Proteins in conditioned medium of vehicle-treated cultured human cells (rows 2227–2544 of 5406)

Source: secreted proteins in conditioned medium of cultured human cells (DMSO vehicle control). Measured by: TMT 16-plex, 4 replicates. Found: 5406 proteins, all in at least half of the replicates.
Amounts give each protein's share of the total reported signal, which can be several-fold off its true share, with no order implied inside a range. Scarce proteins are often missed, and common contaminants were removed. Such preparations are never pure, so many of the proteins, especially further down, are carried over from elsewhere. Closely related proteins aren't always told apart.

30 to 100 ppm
  AAMP, Angio-associated migratory cell protein; known location: cell membrane and cytoplasm
  AASS, Alpha-aminoadipic semialdehyde synthase, mitochondrial; known location: mitochondrion
  ACAA1, 3-ketoacyl-CoA thiolase, peroxisomal; known location: peroxisome
  ACBD5, Acyl-CoA-binding domain-containing protein 5; known location: peroxisome
  ACSS3, Acyl-CoA synthetase short-chain family member 3, mitochondrial; known location: mitochondrion
  ADISSP, Adipose-secreted signaling protein; known location: secreted
  AGK, Acylglycerol kinase, mitochondrial; known location: mitochondrion
  AHCYL2, Adenosylhomocysteinase 3; known location: cytoplasm and microsome
  AIFM2, Ferroptosis suppressor protein 1; known location: lipid droplet and cell membrane
  AJUBA, LIM domain-containing protein ajuba; known location: cytoplasm and cytoskeleton
  ALDH6A1, Methylmalonate-semialdehyde/malonate-semialdehyde dehydrogenase [acylating], mitochondrial; known location: mitochondrion
  AP1G2, AP-1 complex subunit gamma-like 2; known location: Golgi and cytoplasmic vesicle membrane
  APIP, Methylthioribulose-1-phosphate dehydratase; known location: cytoplasm
  APOL2, Apolipoprotein L2; known location: cytoplasm
  ASH2L, Set1/Ash2 histone methyltransferase complex subunit ASH2; known location: nucleus
  ATP11C, Phospholipid-transporting ATPase IG; known location: cell membrane and endoplasmic reticulum
  ATP5ME, ATP synthase F(0) complex subunit e, mitochondrial; known location: mitochondrion
  ATXN2L, Ataxin-2-like protein; known location: membrane and cytoplasm
  AUP1, Lipid droplet-regulating VLDL assembly factor AUP1; known location: endoplasmic reticulum and lipid droplet
  BACC1, BPTF-associated chromatin complex component 1; known location: nucleus
  BAG6, Large proline-rich protein BAG6; known location: cytoplasm and cytosol
  BASP1, Brain acid soluble protein 1; known location: cell membrane and cell projection
  BTF3, Transcription factor BTF3; known location: cytoplasm and nucleus
  BTN2A1, Butyrophilin subfamily 2 member A1; known location: membrane
  CCDC25, Coiled-coil domain-containing protein 25; known location: cell membrane and endomembrane system
  CCRL2, C-C chemokine receptor-like 2; known location: cell membrane
  CD82, CD82 antigen; known location: cell membrane and cytoplasmic vesicle
  CDC42BPB, Serine/threonine-protein kinase MRCK beta; known location: cytoplasm and cell membrane
  CDK14, Cyclin-dependent kinase 14; known location: cell membrane and cytoplasm
  CDK16, Cyclin-dependent kinase 16; known location: cytoplasm and cytoplasmic vesicle
  CDK4, Cyclin-dependent kinase 4; known location: cytoplasm and nucleus
  CDK9, Cyclin-dependent kinase 9; known location: nucleus and cytoplasm
  CETN2, Centrin-2; known location: cytoplasm and cytoskeleton
  CHPF, Chondroitin sulfate synthase 2; known location: Golgi and cytoplasm
  CISD2, CDGSH iron-sulfur domain-containing protein 2; known location: endoplasmic reticulum and mitochondrion
  COL4A1, Collagen alpha-1(IV) chain; known location: secreted and extracellular space
  CPA4, Carboxypeptidase A4; known location: secreted
  CPSF2, Cleavage and polyadenylation specificity factor subunit 2; known location: nucleus
  CRLF3, Cytokine receptor-like factor 3; known location: cytoplasm
  CSNK2A1, Casein kinase II subunit alpha; known location: nucleus
  CUL5, Cullin-5; known location: nucleus
  CYB5R2, NADH-cytochrome b5 reductase 2
  DARS2, Aspartate--tRNA ligase, mitochondrial; known location: mitochondrion
  DCTN3, Dynactin subunit 3; known location: cytoplasm and cytoskeleton
  DDX23, Probable ATP-dependent RNA helicase DDX23; known location: nucleus and chromosome
  DECR1, 2,4-dienoyl-CoA reductase [(3E)-enoyl-CoA-producing], mitochondrial; known location: mitochondrion
  DHODH, Dihydroorotate dehydrogenase (quinone), mitochondrial; known location: mitochondrion
  DHPS, Deoxyhypusine synthase
  DIDO1, Death-inducer obliterator 1; known location: cytoplasm and nucleus
  DKC1, H/ACA ribonucleoprotein complex subunit DKC1; known location: nucleus and nucleolus
  DLGAP5, Disks large-associated protein 5; known location: nucleus and cytoplasm
  DNAJC13, DnaJ homolog subfamily C member 13; known location: early endosome and early endosome membrane
  DYNC1LI2, Cytoplasmic dynein 1 light intermediate chain 2; known location: cytoplasm and cytoskeleton
  DYNLL1, Dynein light chain 1, cytoplasmic; known location: cytoplasm and cytoskeleton
  EFNA5, Ephrin-A5; known location: cell membrane and membrane
  EHD2, EH domain-containing protein 2; known location: cell membrane and membrane
  EIF5, Eukaryotic translation initiation factor 5; known location: cytoplasm
  EPHB4, Ephrin type-B receptor 4; known location: cell membrane
  EPS15, Epidermal growth factor receptor substrate 15; known location: cytoplasm and cell membrane
  ERBIN, Erbin; known location: cell junction and hemidesmosome
  ERLIN2, Erlin-2; known location: endoplasmic reticulum
  ESD, S-formylglutathione hydrolase; known location: cytoplasm and cytoplasmic vesicle
  ETHE1, Persulfide dioxygenase ETHE1, mitochondrial; known location: cytoplasm and nucleus
  EXOSC4, Exosome complex component RRP41; known location: cytoplasm and nucleus
  F11R, Junctional adhesion molecule A; known location: cell junction and tight junction
  FLOT2, Flotillin-2; known location: cell membrane and membrane
  FNDC3B, Fibronectin type III domain-containing protein 3B; known location: membrane
  GBP1, Guanylate-binding protein 1; known location: cytoplasmic vesicle membrane and Golgi
  GCC1, GRIP and coiled-coil domain-containing protein 1; known location: cytoplasm and Golgi
  GLRX, Glutaredoxin-1; known location: cytoplasm
  GTF2I, General transcription factor II-I; known location: cytoplasm and nucleus
  H6PD, GDH/6PGL endoplasmic bifunctional protein; known location: endoplasmic reticulum
  HDGFL2, Hepatoma-derived growth factor-related protein 2; known location: nucleus and cytoplasm
  HLA-E, HLA class I histocompatibility antigen, alpha chain E; known location: cell membrane and Golgi
  HP1BP3, Heterochromatin protein 1-binding protein 3; known location: nucleus and chromosome
  HS3ST1, Heparan sulfate glucosamine 3-O-sulfotransferase 1; known location: Golgi
  INTS1, Integrator complex subunit 1; known location: nucleus
  IPO11, Importin-11; known location: cytoplasm and nucleus
  IQGAP3, Ras GTPase-activating-like protein IQGAP3
  ITGA1, Integrin alpha-1; known location: membrane
  KCNN4, Intermediate conductance calcium-activated potassium channel protein 4; known location: cell membrane and cell projection
  KPNA6, Importin subunit alpha-7
  LARS2, Leucine--tRNA ligase, mitochondrial; known location: mitochondrion
  MAPKAPK2, MAP kinase-activated protein kinase 2; known location: cytoplasm and nucleus
  MAPRE3, Microtubule-associated protein RP/EB family member 3; known location: cytoplasm and cytoskeleton
  MAVS, Mitochondrial antiviral-signaling protein; known location: mitochondrion and peroxisome
  MDP1, Magnesium-dependent phosphatase 1
  MEAK7, MTOR-associated protein MEAK7; known location: membrane and cytoplasm
  METTL18, Histidine protein methyltransferase 1 homolog; known location: cytoplasm and cytosol
  MIX23, Protein MIX23
  MPG, DNA-3-methyladenine glycosylase; known location: cytoplasm and mitochondrion
  MPST, 3-mercaptopyruvate sulfurtransferase; known location: cytoplasm and mitochondrion
  MRE11, Double-strand break repair protein MRE11; known location: nucleus and chromosome
  MRPL15, Large ribosomal subunit protein uL15m; known location: mitochondrion
  MRPL24, Large ribosomal subunit protein uL24m; known location: mitochondrion
  MRPL45, Large ribosomal subunit protein mL45; known location: mitochondrion
  MRPL9, Large ribosomal subunit protein bL9m; known location: mitochondrion
  MRPS15, Small ribosomal subunit protein uS15m; known location: mitochondrion
  MRPS23, Small ribosomal subunit protein mS23; known location: mitochondrion
  MRPS9, Small ribosomal subunit protein uS9m; known location: mitochondrion
  MSH6, DNA mismatch repair protein Msh6; known location: nucleus and chromosome
  MTCH1, Mitochondrial carrier homolog 1; known location: mitochondrion
  MVD, Diphosphomevalonate decarboxylase; known location: cytoplasm
  NAGA, Alpha-N-acetylgalactosaminidase; known location: lysosome
  NAXE, NAD(P)H-hydrate epimerase; known location: mitochondrion and secreted
  NDUFA10, NADH dehydrogenase [ubiquinone] 1 alpha subcomplex subunit 10, mitochondrial; known location: mitochondrion
  NDUFA5, NADH dehydrogenase [ubiquinone] 1 alpha subcomplex subunit 5; known location: mitochondrion
  NDUFS7, NADH dehydrogenase [ubiquinone] iron-sulfur protein 7, mitochondrial; known location: mitochondrion
  NECAP2, Adaptin ear-binding coat-associated protein 2; known location: cytoplasmic vesicle and clathrin-coated vesicle membrane
  NELFB, Negative elongation factor B; known location: nucleus
  NENF, Neudesin; known location: secreted and extracellular space
  NFS1, Cysteine desulfurase; known location: mitochondrion and cytoplasm
  NIF3L1, NIF3-like protein 1; known location: cytoplasm and nucleus
  NKRF, NF-kappa-B-repressing factor; known location: nucleus and nucleolus
  NQO2, Ribosyldihydronicotinamide dehydrogenase [quinone]; known location: cytoplasm
  NRAS, GTPase NRas; known location: cell membrane and Golgi
  NUDCD2, NudC domain-containing protein 2; known location: chromosome and centromere
  NXT2, NTF2-related export protein 2; known location: nucleus and cytoplasm
  OCIAD1, OCIA domain-containing protein 1; known location: endosome
  OGFR, Opioid growth factor receptor; known location: cytoplasm and nucleus
  PCBD1, Pterin-4-alpha-carbinolamine dehydratase; known location: cytoplasm and nucleus
  PCDH1, Protocadherin-1; known location: cell junction and cell membrane
  PCYT1A, Choline-phosphate cytidylyltransferase A; known location: cytoplasm and cytosol
  PDGFRB, Platelet-derived growth factor receptor beta; known location: cell membrane and cytoplasmic vesicle
  PFDN2, Prefoldin subunit 2; known location: nucleus and cytoplasm
  PHPT1, 14 kDa phosphohistidine phosphatase; known location: cytoplasm
  PIGS, GPI-anchor transamidase component PIGS; known location: endoplasmic reticulum
  PKP2, Plakophilin-2; known location: nucleus and cell junction
  PMVK, Phosphomevalonate kinase; known location: cytoplasm and cytosol
  PNN, Pinin; known location: nucleus and cell junction
  PPAT, Amidophosphoribosyltransferase
  PPP1R18, Phostensin; known location: cytoplasm and cytoskeleton
  PPP2R2C, Serine/threonine-protein phosphatase 2A 55 kDa regulatory subunit B gamma isoform
  PPP3CC, Serine/threonine-protein phosphatase 2B catalytic subunit gamma isoform; known location: mitochondrion
  PREPL, Prolyl endopeptidase-like; known location: cytoplasm and cytosol
  PRKCI, Protein kinase C iota type; known location: cytoplasm and membrane
  PRNP, Major prion protein; known location: cell membrane and Golgi
  PRPF3, U4/U6 small nuclear ribonucleoprotein Prp3; known location: nucleus
  PRPF6, Pre-mRNA-processing factor 6; known location: nucleus and nucleoplasm
  PSMD7, 26S proteasome non-ATPase regulatory subunit 7
  QDPR, Dihydropteridine reductase
  RAB32, Ras-related protein Rab-32; known location: mitochondrion and cytoplasmic vesicle
  RAB33B, Ras-related protein Rab-33B; known location: Golgi and preautophagosomal structure membrane
  RAB39A, Ras-related protein Rab-39A; known location: cell membrane and cytoplasmic vesicle
  RABEP1, Rab GTPase-binding effector protein 1; known location: cytoplasm and early endosome
  RAP1GDS1, Rap1 GTPase-GDP dissociation stimulator 1; known location: cytoplasm and cytosol
  RBFOX2, RNA binding protein fox-1 homolog 2; known location: nucleus and cytoplasm
  REEP5, Receptor expression-enhancing protein 5; known location: endoplasmic reticulum and sarcoplasmic reticulum membrane
  RHEB, GTP-binding protein Rheb; known location: endomembrane system and lysosome
  RMDN3, Regulator of microtubule dynamics protein 3; known location: mitochondrion and cytoplasm
  RNASE4, Ribonuclease 4; known location: secreted
  RNASET2, Ribonuclease T2; known location: secreted and lysosome
  RNF40, E3 ubiquitin-protein ligase BRE1B; known location: nucleus
  RPA3, Replication protein A 14 kDa subunit; known location: nucleus
  RPL23, Large ribosomal subunit protein uL14; known location: cytoplasm
  RPL24, Large ribosomal subunit protein eL24; known location: cytoplasm
  RPL36A, Large ribosomal subunit protein eL42; known location: cytoplasm
  RRAGC, Ras-related GTP-binding protein C; known location: cytoplasm and nucleus
  RRM1, Ribonucleoside-diphosphate reductase large subunit; known location: cytoplasm
  RRM2B, Ribonucleoside-diphosphate reductase subunit M2 B; known location: cytoplasm and nucleus
  RSU1, Ras suppressor protein 1
  SAR1B, Small COPII coat GTPase SAR1B; known location: endoplasmic reticulum and Golgi
  SCCPDH, Saccharopine dehydrogenase-like oxidoreductase
  SEL1L, Protein sel-1 homolog 1; known location: endoplasmic reticulum
  SEMA3A, Semaphorin-3A; known location: secreted
  SEMA3B, Semaphorin-3B; known location: secreted and endoplasmic reticulum
  SERPINB2, Plasminogen activator inhibitor 2; known location: cytoplasm and secreted
  SEZ6L2, Seizure 6-like protein 2; known location: cell membrane and endoplasmic reticulum
  SF3A2, Splicing factor 3A subunit 2; known location: nucleus
  SGPL1, Sphingosine-1-phosphate lyase 1; known location: endoplasmic reticulum
  SKIC8, Superkiller complex protein 8; known location: nucleus and cytoplasm
  SLC25A20, Mitochondrial carnitine/acylcarnitine carrier protein; known location: mitochondrion
  SLC27A4, Long-chain fatty acid transport protein 4; known location: endoplasmic reticulum
  SLC44A2, Choline transporter-like protein 2; known location: cell membrane and mitochondrion
  SNU13, NHP2-like protein 1; known location: nucleus and nucleolus
  SNX27, Sorting nexin-27; known location: early endosome membrane and cytoplasm
  SPECC1L, Cytospin-A; known location: cytoplasm and cytoskeleton
  SPPL2A, Signal peptide peptidase-like 2A; known location: late endosome membrane and lysosome
  SVIL, Supervillin; known location: cell membrane and cytoplasm
  SYNM, Synemin; known location: cytoplasm and cytoskeleton
  TAPBP, Tapasin; known location: endoplasmic reticulum
  TARDBP, TAR DNA-binding protein 43; known location: nucleus and cytoplasm
  TBCD, Tubulin-specific chaperone D; known location: cell junction and tight junction
  TCEAL3, Transcription elongation factor A protein-like 3; known location: nucleus
  TIMM10, Mitochondrial import inner membrane translocase subunit Tim10; known location: mitochondrion
  TK1, Thymidine kinase, cytosolic; known location: cytoplasm
  TMF1, TATA element modulatory factor; known location: cytoplasm and nucleus
  TNFRSF11B, Tumor necrosis factor receptor superfamily member 11B; known location: secreted
  TPX2, Targeting protein for Xklp2; known location: nucleus and cytoplasm
  TRNT1, CCA tRNA nucleotidyltransferase 1, mitochondrial; known location: mitochondrion and cytoplasm
  TRRAP, Transformation/transcription domain-associated protein; known location: nucleus
  TUBG1, Tubulin gamma-1 chain; known location: cytoplasm and cytoskeleton
  UBE2S, Ubiquitin-conjugating enzyme E2 S
  UBE3A, Ubiquitin-protein ligase E3A; known location: cytoplasm and nucleus
  UCHL5, Ubiquitin carboxyl-terminal hydrolase isozyme L5; known location: cytoplasm and nucleus
  UFC1, Ubiquitin-fold modifier-conjugating enzyme 1
  UMPS, Uridine 5'-monophosphate synthase
  UNC13D, Protein unc-13 homolog D; known location: cytoplasm and membrane
  UTP6, U3 small nucleolar RNA-associated protein 6 homolog; known location: nucleus and nucleolus
  VASP, Vasodilator-stimulated phosphoprotein; known location: cytoplasm and cytoskeleton
  VBP1, Prefoldin subunit 3; known location: cytoplasm and nucleus
  VPS33A, Vacuolar protein sorting-associated protein 33A; known location: cytoplasmic vesicle and late endosome membrane
  VRK1, Serine/threonine-protein kinase VRK1; known location: nucleus and cytoplasm
  VTA1, Vacuolar protein sorting-associated protein VTA1 homolog; known location: cytoplasm and endosome membrane
  WARS2, Tryptophan--tRNA ligase, mitochondrial; known location: mitochondrion
  WASHC2C, WASH complex subunit 2C; known location: early endosome membrane and cell membrane
  WNK1, Serine/threonine-protein kinase WNK1; known location: cytoplasm and nucleus
  XRCC4, DNA repair protein XRCC4; known location: nucleus and chromosome
  ZC3H14, Zinc finger CCCH domain-containing protein 14; known location: nucleus and cytoplasm
  ZMPSTE24, CAAX prenyl protease 1 homolog; known location: endoplasmic reticulum and nucleus

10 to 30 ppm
  AAR2, Protein AAR2 homolog
  ABCC4, ATP-binding cassette sub-family C member 4; known location: basolateral cell membrane and apical cell membrane
  ACP5, Tartrate-resistant acid phosphatase type 5; known location: lysosome
  ACSF2, Medium-chain acyl-CoA ligase ACSF2, mitochondrial; known location: mitochondrion
  ADAMTS15, A disintegrin and metalloproteinase with thrombospondin motifs 15; known location: secreted and extracellular space
  AK4, Adenylate kinase 4, mitochondrial; known location: mitochondrion
  ANGPTL2, Angiopoietin-related protein 2; known location: secreted
  ARFGEF2, Brefeldin A-inhibited guanine nucleotide-exchange protein 2; known location: cytoplasm and membrane
  ARHGAP29, Rho GTPase-activating protein 29
  ARMC6, Armadillo repeat-containing protein 6
  BABAM2, BRISC and BRCA1-A complex member 2; known location: cytoplasm and nucleus
  BDH1, D-beta-hydroxybutyrate dehydrogenase, mitochondrial; known location: mitochondrion
  BIN1, Myc box-dependent-interacting protein 1; known location: nucleus and cytoplasm
  CAMK2D, Calcium/calmodulin-dependent protein kinase type II subunit delta; known location: cell membrane and sarcolemma
  CAVIN2, Caveolae-associated protein 2; known location: cytoplasm and cytosol
  CD58, Lymphocyte function-associated antigen 3; known location: cell membrane
  CDKN2AIP, CDKN2A-interacting protein; known location: nucleus and nucleoplasm
  CHSY1, Chondroitin sulfate synthase 1; known location: Golgi and secreted
  CLGN, Calmegin; known location: endoplasmic reticulum
  COG3, Conserved oligomeric Golgi complex subunit 3; known location: Golgi
  COPS5, COP9 signalosome complex subunit 5; known location: cytoplasm and cytosol
  CTBS, Di-N-acetylchitobiase; known location: lysosome
  CTSH, Pro-cathepsin H; known location: lysosome
  DFFA, DNA fragmentation factor subunit alpha; known location: cytoplasm
  DHX8, ATP-dependent RNA helicase DHX8; known location: nucleus
  ENDOD1, Endonuclease domain-containing 1 protein; known location: secreted
  EOGT, EGF domain-specific O-linked N-acetylglucosamine transferase; known location: endoplasmic reticulum
  ERLEC1, Endoplasmic reticulum lectin 1; known location: endoplasmic reticulum
  ERLIN1, Erlin-1; known location: endoplasmic reticulum
  ESAM, Endothelial cell-selective adhesion molecule; known location: cell junction and adherens junction
  FAHD2A, Oxaloacetate tautomerase FAHD2A, mitochondrial; known location: mitochondrion
  FHOD1, FH1/FH2 domain-containing protein 1; known location: cytoplasm and cytoskeleton
  GALNT1, Polypeptide N-acetylgalactosaminyltransferase 1; known location: Golgi and secreted
  GCLC, Glutamate--cysteine ligase catalytic subunit
  GEMIN4, Gem-associated protein 4; known location: cytoplasm and nucleus
  GIT2, ARF GTPase-activating protein GIT2
  GLMP, Glycosylated lysosomal membrane protein; known location: lysosome
  GNAQ, Guanine nucleotide-binding protein G(q) subunit alpha; known location: cell membrane and Golgi
  GOLIM4, Golgi integral membrane protein 4; known location: Golgi and endosome membrane
  GRHPR, Glyoxylate reductase/hydroxypyruvate reductase
  GSDME, Gasdermin-E; known location: cell membrane and cytoplasm
  H1-2, Histone H1.2; known location: nucleus and chromosome
  HDAC1, Histone deacetylase 1; known location: nucleus
  HERC2, E3 ubiquitin-protein ligase HERC2; known location: cytoplasm and cytoskeleton
  HTATIP2, Protein HTATIP2; known location: cytoplasm
  IFI35, Interferon-induced 35 kDa protein; known location: cytoplasm and nucleus
  IRF2BPL, Probable E3 ubiquitin-protein ligase IRF2BPL; known location: nucleus
  ISOC1, Isochorismatase domain-containing protein 1
  ITPR1, Inositol 1,4,5-trisphosphate-gated calcium channel ITPR1; known location: endoplasmic reticulum and cytoplasmic vesicle
  LRBA, Lipopolysaccharide-responsive and beige-like anchor protein; known location: cell membrane and endoplasmic reticulum
  LSM6, U6 snRNA-associated Sm-like protein LSm6; known location: cytoplasm and nucleus
  MAD1L1, Mitotic spindle assembly checkpoint protein MAD1; known location: nucleus and chromosome
  MAGED2, Melanoma-associated antigen D2
  MANEA, Glycoprotein endo-alpha-1,2-mannosidase; known location: Golgi
  MBNL1, Muscleblind-like protein 1; known location: nucleus and cytoplasm
  MCU, Calcium uniporter protein, mitochondrial; known location: mitochondrion
  METTL13, eEF1A lysine and N-terminal methyltransferase; known location: cytoplasm and nucleus
  MGAT1, Alpha-1,3-mannosyl-glycoprotein 2-beta-N-acetylglucosaminyltransferase; known location: Golgi and cytoplasm
  NDST1, Bifunctional heparan sulfate N-deacetylase/N-sulfotransferase 1; known location: Golgi
  NEDD8, Ubiquitin-like protein NEDD8; known location: nucleus
  NOTCH1, Neurogenic locus notch homolog protein 1; known location: cell membrane and late endosome membrane
  NPM3, Nucleoplasmin-3; known location: nucleus and nucleolus
  NPTN, Neuroplastin; known location: cell membrane and postsynaptic density
  NUDT3, Diphosphoinositol polyphosphate phosphohydrolase 1; known location: cytoplasm and nucleus
  NUP35, Nucleoporin NUP35; known location: nucleus and nuclear pore complex
  OSTF1, Osteoclast-stimulating factor 1; known location: cytoplasm
  PAFAH1B2, Platelet-activating factor acetylhydrolase IB subunit alpha2; known location: cytoplasm
  PAK2, Serine/threonine-protein kinase PAK 2; known location: cytoplasm and nucleus
  PAK4, Serine/threonine-protein kinase PAK 4; known location: cytoplasm
  PDCD5, Programmed cell death protein 5
  PDCL3, Phosducin-like protein 3; known location: cytoplasm and perinuclear region
  PELP1, Proline-, glutamic acid- and leucine-rich protein 1; known location: nucleus and nucleolus
  PHGDH, D-3-phosphoglycerate dehydrogenase
  PITHD1, PITH domain-containing protein 1; known location: cytoplasm
  PKN2, Serine/threonine-protein kinase N2; known location: cytoplasm and nucleus
  PLA2G15, Lysosomal phospholipase A and acyltransferase; known location: lysosome and secreted
  PLSCR3, Phospholipid scramblase 3; known location: mitochondrion and nucleus
  PLXNA2, Plexin-A2; known location: cell membrane
  POLR2C, DNA-directed RNA polymerase II subunit RPB3; known location: nucleus
  PROCR, Endothelial protein C receptor; known location: membrane
  PRPF40A, Pre-mRNA-processing factor 40 homolog A; known location: nucleus
  PTGES2, Prostaglandin E synthase 2; known location: Golgi and cytoplasm
  PTPN2, Tyrosine-protein phosphatase non-receptor type 2; known location: endoplasmic reticulum and nucleus
  RABIF, Guanine nucleotide exchange factor MSS4
  RB1, Retinoblastoma-associated protein; known location: nucleus and cytoplasm
  RBM5, RNA-binding protein 5; known location: nucleus
  RIPK1, Receptor-interacting serine/threonine-protein kinase 1; known location: cytoplasm and cell membrane
  RPL9, Large ribosomal subunit protein uL6; known location: cytoplasm
  RPRD1B, Regulation of nuclear pre-mRNA domain-containing protein 1B; known location: nucleus
  SFXN3, Sideroflexin-3; known location: mitochondrion
  SLC35A4, SLC35A4 upstream open reading frame protein; known location: mitochondrion
  SMURF2, E3 ubiquitin-protein ligase SMURF2; known location: nucleus and cytoplasm
  SNX5, Sorting nexin-5; known location: endosome and early endosome
  SOAT1, Sterol O-acyltransferase 1; known location: endoplasmic reticulum
  SPARC, SPARC; known location: secreted and extracellular space
  SRPRB, Signal recognition particle receptor subunit beta; known location: endoplasmic reticulum
  STAG1, Cohesin subunit SA-1; known location: nucleus and chromosome
  STBD1, Starch-binding domain-containing protein 1; known location: preautophagosomal structure membrane and endoplasmic reticulum
  STEAP3, Metalloreductase STEAP3; known location: endosome membrane
  STOML2, Stomatin-like protein 2, mitochondrial; known location: cell membrane and mitochondrion
  SUPT20H, Transcription factor SPT20 homolog; known location: nucleus
  TOM1, Target of Myb1 membrane trafficking protein; known location: cytoplasm and endosome membrane
  TOR1AIP2, Torsin-1A-interacting protein 2; known location: endoplasmic reticulum and nucleus
  USP15, Ubiquitin carboxyl-terminal hydrolase 15; known location: cytoplasm and nucleus
  UTP4, U3 small nucleolar RNA-associated protein 4 homolog; known location: nucleus and nucleolus
  VPS45, Vacuolar protein sorting-associated protein 45; known location: Golgi and endosome membrane
  WDHD1, WD repeat and HMG-box DNA-binding protein 1; known location: nucleus and nucleoplasm
  YTHDC1, YTH domain-containing protein 1; known location: nucleus